Title: ndhT, NAD(P)H-quinone oxidoreductase subunit T, chloroplastic, Arabidopsis thaliana

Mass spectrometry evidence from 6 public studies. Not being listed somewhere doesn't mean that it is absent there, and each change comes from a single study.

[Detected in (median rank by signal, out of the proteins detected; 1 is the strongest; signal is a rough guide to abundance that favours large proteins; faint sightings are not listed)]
* whole plant: rank 3600 of 10000 (1 study)
* leaf: rank 2000 of 3100 (2 studies, 1600 to 2400)
* seedling: rank 4100 of 5800 (1 study)

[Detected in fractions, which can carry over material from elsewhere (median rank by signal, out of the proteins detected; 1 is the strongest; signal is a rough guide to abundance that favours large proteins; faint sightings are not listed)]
* shoot, thylakoids: rank 440 of 2600 (1 study)

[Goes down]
* leaves of 28-day-old Arabidopsis thaliana plants | pNHP2 line vs wild type | quantified only in Wild type (n=3)